Protein-methionine-sulfoxide reductase catalytic subunit MsrP (msrP) in Escherichia coli

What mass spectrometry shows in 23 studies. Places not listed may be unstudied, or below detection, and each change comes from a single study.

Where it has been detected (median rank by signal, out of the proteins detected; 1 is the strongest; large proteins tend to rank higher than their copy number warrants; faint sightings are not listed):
  cultured cells (Escherichia coli with Escherichia virus T7); #520 of 2700 (1 study)
  biofilm; #1100 of 2200 (2 studies, 800 to 1300)
  cultured cells; #1100 of 2200 (12 studies, middle half 900 to 1300)
  biofilm (Proteus mirabilis with Escherichia coli); #2500 of 5300 (1 study)
  cultured cells (Escherichia coli with Escherichia phage hildybeyeler); #1700 of 2400 (1 study)
  biofilm (Proteus mirabilis with Escherichia coli with Enterococcus faecalis); #2600 of 5700 (1 study)

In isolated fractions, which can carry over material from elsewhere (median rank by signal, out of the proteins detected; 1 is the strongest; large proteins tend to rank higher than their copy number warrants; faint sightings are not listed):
  cultured cells, protein aggregates; #310 of 2400 (1 study)

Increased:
  editing-deficient IleRS vs wild-type IleRS, both with clpB deletion and valine added — Escherichia coli K-12 cells — 2.1x (n=4)
  valine added vs no addition, editing-deficient IleRS with clpB deletion — Escherichia coli K-12 cells — 2.8x (n=4)
  valine added vs no addition, editing-deficient IleRS — Escherichia coli K-12 cells — 2.2x (n=4)
  fur deletion vs wild type, anaerobic growth — uropathogenic Escherichia coli CFT073 cells grown in MOPS glucose minimal medium — 1.9x (n=3)
  early stationary phase vs exponential phase — Escherichia coli K-12 DH5α cells grown in M9LB medium — 1.3x (n=3)
  nitroxoline-resistant mutant M1 vs wild type — Escherichia coli ATCC 25922 grown to early stationary phase in Mueller-Hinton broth — 1.6x (n=4)
  stationary phase (22 h) vs exponential phase (3 h) — Escherichia coli BLR(DE3) cells grown in Luria Bertani broth — 13x (n=5)

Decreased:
  exponential phase vs lag phase — Escherichia coli K-12 DH5α cells grown in M9LB medium — 1.3x (n=3)
  5x rnpA49 amplification vs rnpA49 parent, both at 40 C — Escherichia coli K-12 MG1655 cultures — 1.3x (n=2)
  glucose plus casamino acids vs glucose only, strain LY177 — Escherichia coli cells grown in M9 minimal medium — quantified only in LY177 glucose (n=3)
  Resc4 expression vs natural metC expression — soluble fraction of E. coli delta metC cells grown in minimal medium to stationary phase — 2.7x (n=3)

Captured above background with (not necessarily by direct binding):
  DXPS-ABP 1 adduct pull-down vs biotin control — pull-downs from Escherichia coli MG1655 lysate with immobilized DXPS-ABP 1 adducts — 4.2x (n=3, technical repeats)